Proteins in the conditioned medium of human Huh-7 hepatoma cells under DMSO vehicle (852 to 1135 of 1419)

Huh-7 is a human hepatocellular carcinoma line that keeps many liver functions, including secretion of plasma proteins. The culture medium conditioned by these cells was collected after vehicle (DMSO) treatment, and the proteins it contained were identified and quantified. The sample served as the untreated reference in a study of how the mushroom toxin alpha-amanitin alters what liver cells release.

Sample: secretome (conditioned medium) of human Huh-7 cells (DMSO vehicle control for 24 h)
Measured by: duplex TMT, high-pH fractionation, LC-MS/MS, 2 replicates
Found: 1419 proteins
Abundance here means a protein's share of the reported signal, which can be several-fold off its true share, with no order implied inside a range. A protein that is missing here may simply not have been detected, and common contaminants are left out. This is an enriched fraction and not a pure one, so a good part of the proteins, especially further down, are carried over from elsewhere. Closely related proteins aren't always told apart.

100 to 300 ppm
ABCF1	annotated in: cytoplasm and nucleus
ACP1	annotated in: cytoplasm
ACTR1A	annotated in: cytoplasm and cytoskeleton
AGL	annotated in: cytoplasm
AKR1C1/AKR1C2	annotated in: cytoplasm and cytosol
ANP32E	annotated in: cytoplasm and nucleus
AP1S1	annotated in: Golgi and cytoplasmic vesicle membrane
APLP2	annotated in: cell membrane and nucleus
ARF1/ARF3	annotated in: Golgi and synapse
ARHGAP1	annotated in: cytoplasm
ARIH1	annotated in: cytoplasm and nucleus
ARL6IP1	annotated in: endomembrane system and endoplasmic reticulum
ASL
ASNS
ATG3	annotated in: cytoplasm
ATP6V1C1	annotated in: cytoplasmic vesicle and secretory vesicle
ATXN2L	annotated in: membrane and cytoplasm
B2M	annotated in: secreted and cell surface
BAG6	annotated in: cytoplasm and cytosol
BCLAF1	annotated in: cytoplasm and nucleus
BLVRA	annotated in: cytoplasm and cytosol
C1QBP	annotated in: mitochondrion and nucleus
CAMK2D/CAMK2B/CAMK2A/…	annotated in: cell membrane and sarcolemma
CAPZA2
CARS1	annotated in: cytoplasm
CNDP2	annotated in: cytoplasm
CNPY2	annotated in: endoplasmic reticulum
COL1A2	annotated in: secreted and extracellular space
COL5A2	annotated in: secreted and extracellular space
COPS2	annotated in: cytoplasm and nucleus
COPS6	annotated in: nucleus and cytoplasm
COTL1	annotated in: cytoplasm and cytoskeleton
CPOX	annotated in: mitochondrion
CSF1	annotated in: cell membrane and secreted
CSTF1	annotated in: nucleus
CTTN	annotated in: cytoplasm and cytoskeleton
CUL2	annotated in: nucleus
CUTA
DAZAP1	annotated in: cytoplasm and nucleus
DCTN3	annotated in: cytoplasm and cytoskeleton
DDAH1
DDX19A/DDX19B	annotated in: cytoplasm and nucleus
DEK	annotated in: nucleus
DNAJA2	annotated in: membrane
DNAJB1	annotated in: cytoplasm and nucleus
DNM2	annotated in: cytoplasm and cytoskeleton
DR1	annotated in: nucleus
DTD1	annotated in: nucleus and cytoplasm
DYNC1I2	annotated in: cytoplasm and cytoskeleton
DYNC1LI1	annotated in: cytoplasm and chromosome
DYNLRB1/DYNLRB2	annotated in: cytoplasm and cytoskeleton
ECHS1	annotated in: mitochondrion
EEF1E1	annotated in: cytoplasm and cytosol
EIF4A2
ESYT1	annotated in: endoplasmic reticulum and cell membrane
EXOSC7	annotated in: nucleus and nucleolus
FMR1	annotated in: cytoplasm and cytoplasmic ribonucleoprotein granule
GAA	annotated in: lysosome
GATD3	annotated in: mitochondrion
GBA1	annotated in: lysosome
GBE1
GCLC
GDF15	annotated in: secreted
GET4	annotated in: cytoplasm and cytosol
GLB1	annotated in: lysosome and cytoplasm
GM2A	annotated in: lysosome
GNAS	annotated in: cell membrane and apical cell membrane
GNPNAT1	annotated in: Golgi and endosome membrane
GOLM1	annotated in: Golgi
GORASP2/GORASP1	annotated in: Golgi and endoplasmic reticulum
GRN	annotated in: secreted and lysosome
GRWD1	annotated in: nucleus and nucleolus
GTF2F1	annotated in: nucleus
GYG1	annotated in: cytoplasm and nucleus
H1-0	annotated in: nucleus and chromosome
HEXA	annotated in: lysosome
HNRNPDL	annotated in: nucleus and cytoplasm
HP1BP3	annotated in: nucleus and chromosome
HPRT1	annotated in: cytoplasm
HSPA2	annotated in: cytoplasm and cytoskeleton
HTATSF1	annotated in: nucleus and chromosome
IDI1	annotated in: peroxisome
KDM2A	annotated in: nucleus and nucleoplasm
KPNA3	annotated in: cytoplasm and nucleus
KRT19
LACTB2	annotated in: mitochondrion
LUC7L2	annotated in: nucleus and nucleoplasm
MAD2L1	annotated in: nucleus and chromosome
MAN2A1	annotated in: Golgi
MCM5	annotated in: nucleus and chromosome
MCMBP	annotated in: nucleus
MOV10	annotated in: cytoplasm and p-body
MTAP	annotated in: cytoplasm and nucleus
MTDH	annotated in: endoplasmic reticulum and nucleus
MTTP	annotated in: endoplasmic reticulum and Golgi
MYH10	annotated in: cell projection and lamellipodium
NAA25	annotated in: cytoplasm
NAE1	annotated in: cell membrane
NAPA	annotated in: cell membrane
NECAP2	annotated in: cytoplasmic vesicle and clathrin-coated vesicle membrane
NEU1	annotated in: lysosome and cell membrane
NPLOC4	annotated in: cytoplasm and cytosol
NUTF2	annotated in: cytoplasm and cytosol
OTUB1	annotated in: cytoplasm
PABPC4	annotated in: cytoplasm
PFDN5	annotated in: nucleus and cytoplasm
PGP
PHF5A	annotated in: nucleus
PIN4	annotated in: nucleus and nucleolus
PNP	annotated in: cytoplasm
POLR1A	annotated in: nucleus and nucleolus
POLR2H	annotated in: nucleus and nucleolus
PPCS
PPP2R2A
PPP6C	annotated in: mitochondrion and cytoplasm
PRKACA/PRKACB	annotated in: cytoplasm and cell membrane
PSMD4
PSMF1	annotated in: cytoplasm and endoplasmic reticulum
PTPN11	annotated in: cytoplasm and nucleus
RAB1B/RAB1C	annotated in: cytoplasm and membrane
RAD23A	annotated in: nucleus
RANBP3	annotated in: cytoplasm and nucleus
RANGAP1	annotated in: cytoplasm and nucleus
ROCK1	annotated in: cytoplasm and cytoskeleton
RPL11	annotated in: nucleus and nucleolus
RPL23	annotated in: cytoplasm
RPL27A	annotated in: cytoplasm
RPL5	annotated in: cytoplasm and nucleus
RPLP1
RPS16	annotated in: cytoplasm and nucleus
RPS4X/RPS4Y2	annotated in: cytoplasm and nucleus
RRP9	annotated in: nucleus and nucleolus
S100A13	annotated in: cytoplasm and secreted
SEC13	annotated in: cytoplasmic vesicle and copii-coated vesicle membrane
SEC23IP	annotated in: cytoplasmic vesicle and copii-coated vesicle membrane
SF3B4	annotated in: nucleus
SHTN1	annotated in: perikaryon and cell projection
SNRPD2	annotated in: cytoplasm and cytosol
SNU13	annotated in: nucleus and nucleolus
SOD2	annotated in: mitochondrion
SRM
SRSF2	annotated in: nucleus and nucleoplasm
STAT1	annotated in: cytoplasm and nucleus
SWAP70	annotated in: cytoplasm and cell membrane
THRAP3	annotated in: nucleus and nucleoplasm
TIMM9	annotated in: mitochondrion
TKFC
TOMM70	annotated in: mitochondrion
TPP1	annotated in: lysosome and melanosome
TPT1	annotated in: cytoplasm
TTC38
UBE2H
UBLCP1	annotated in: nucleus
UBQLN1	annotated in: cytoplasm and nucleus
UCHL5	annotated in: cytoplasm and nucleus
UGGT1	annotated in: endoplasmic reticulum
USP9X/USP9Y	annotated in: cytoplasm and cytosol
VAV2
VPS26A	annotated in: cytoplasm and endosome membrane
XPO5	annotated in: nucleus and cytoplasm
YWHAB	annotated in: cytoplasm and melanosome

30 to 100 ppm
AASDHPPT	annotated in: cytoplasm and cytosol
ACAA1	annotated in: peroxisome
ACOT7	annotated in: cytoplasm and cytosol
ACSL4	annotated in: mitochondrion and peroxisome
ADAR	annotated in: cytoplasm and nucleus
ADRM1	annotated in: cytoplasm and nucleus
AGRN	annotated in: secreted and extracellular space
AP3D1	annotated in: cytoplasm and Golgi
APRT	annotated in: cytoplasm
ARHGAP18	annotated in: cytoplasm
ARIH2	annotated in: nucleus and cytoplasm
ARL3	annotated in: Golgi and cytoplasm
ARPC5L	annotated in: cytoplasm and cytoskeleton
BABAM1	annotated in: cytoplasm and nucleus
BAG3	annotated in: nucleus and cytoplasm
BCL2L13	annotated in: mitochondrion and nucleus
C1R	annotated in: secreted and cell surface
C2
CARNMT1	annotated in: cytoplasm and cytosol
CAT	annotated in: peroxisome
CBR1	annotated in: cytoplasm
CCAR2	annotated in: nucleus and cytoplasm
CLSTN3	annotated in: postsynaptic cell membrane and endoplasmic reticulum
COPE	annotated in: cytoplasm and Golgi
CRK	annotated in: cytoplasm and cell membrane
DBNL	annotated in: cytoplasm and cytoskeleton
DCUN1D1	annotated in: nucleus and cytoplasm
DDX21	annotated in: nucleus and nucleolus
DDX39A	annotated in: nucleus and cytoplasm
DDX46	annotated in: nucleus and cajal body
DNAJC7	annotated in: cytoplasm and nucleus
DRG1	annotated in: nucleus and cytoplasm
DTYMK
DUSP3	annotated in: nucleus and cytoplasm
EIF4E	annotated in: cytoplasm and p-body
ENOPH1	annotated in: cytoplasm and nucleus
EPPK1	annotated in: cytoplasm and cytoskeleton
ERAP1	annotated in: endoplasmic reticulum
FARSA	annotated in: cytoplasm
FARSB	annotated in: cytoplasm
GABARAP	annotated in: cytoplasmic vesicle and autophagosome membrane
GLRX	annotated in: cytoplasm
GSTM1/GSTM5	annotated in: cytoplasm
HDLBP	annotated in: cytoplasm and nucleus
IGF2R	annotated in: Golgi and endosome membrane
KPNA6/KPNA5/KPNA1
LAMC1	annotated in: secreted and extracellular space
LRG1	annotated in: secreted
MACROH2A1	annotated in: nucleus and chromosome
MAPK14	annotated in: cytoplasm and nucleus
MIER1	annotated in: nucleus and cytoplasm
MOB1B/MOB1A	annotated in: cytoplasm and nucleus
MTA2	annotated in: nucleus
NAA50	annotated in: cytoplasm and nucleus
NCAPH	annotated in: nucleus and cytoplasm
NCBP1	annotated in: nucleus and cytoplasm
NFKB1	annotated in: cytoplasm and nucleus
NIT2	annotated in: cytoplasm
OPTN	annotated in: cytoplasm and perinuclear region
OXSR1	annotated in: cytoplasm
PFDN2	annotated in: nucleus and cytoplasm
PFDN4	annotated in: nucleus and cytoplasm
PFKL	annotated in: cytoplasm
PHF6	annotated in: nucleus and nucleolus
PLAA	annotated in: nucleus and cytoplasm
PLOD1	annotated in: rough endoplasmic reticulum membrane
PMM2	annotated in: cytoplasm
PPP1CB	annotated in: cytoplasm and nucleus
PPP1R7	annotated in: nucleus
PPP2R5D/PPP2R5C	annotated in: cytoplasm and nucleus
PPP6R3	annotated in: cytoplasm and nucleus
PRDX5	annotated in: mitochondrion and cytoplasm
PRPF4	annotated in: nucleus
PSMB4	annotated in: cytoplasm and nucleus
PUDP
PWP1	annotated in: nucleus and nucleolus
QDPR
QPRT
RABGGTA
RAC1/RAC3/RAC2	annotated in: cell membrane and melanosome
RANBP9	annotated in: cytoplasm and nucleus
RARRES2	annotated in: secreted
REXO2	annotated in: mitochondrion and cytoplasm
RPA3	annotated in: nucleus
RPL19	annotated in: cytoplasm
RPL4	annotated in: cytoplasm
RPS23	annotated in: cytoplasm and cytosol
RPS6	annotated in: cytoplasm and nucleus
RPS7	annotated in: cytoplasm and cytoskeleton
S100A16	annotated in: nucleus and nucleolus
SAFB2	annotated in: cytoplasm and nucleus
SCP2	annotated in: peroxisome and cytoplasm
SEC23B	annotated in: cytoplasmic vesicle and copii-coated vesicle membrane
SEPHS1	annotated in: cell membrane and nucleus
SMAP
SMARCC1	annotated in: nucleus and cytoplasm
SMOC1	annotated in: secreted and extracellular space
SNRNP70	annotated in: nucleus and nucleoplasm
SNRPA1	annotated in: nucleus
SPR	annotated in: cytoplasm
SRRM1	annotated in: nucleus
SRSF3	annotated in: nucleus and cytoplasm
STAG2/STAG1	annotated in: nucleus and chromosome
TAX1BP1	annotated in: cytoplasm and mitochondrion
TIPRL	annotated in: cytoplasm
TWF1	annotated in: cytoplasm and cytoskeleton
UBA6
UBE2G1
UBE2M
UBE2S
UBQLN4	annotated in: nucleus and cytoplasm
UBR7
UFM1	annotated in: nucleus and cytoplasm
URM1	annotated in: cytoplasm
USP39	annotated in: nucleus
USP7	annotated in: nucleus and cytoplasm
VAT1	annotated in: cytoplasm and mitochondrion
VCAN	annotated in: secreted and extracellular space
WARS1	annotated in: cytoplasm
XPNPEP1	annotated in: cytoplasm and cytosol
XPO7	annotated in: cytoplasm and nucleus
YBX1	annotated in: cytoplasm and nucleus
ZFR	annotated in: nucleus and cytoplasm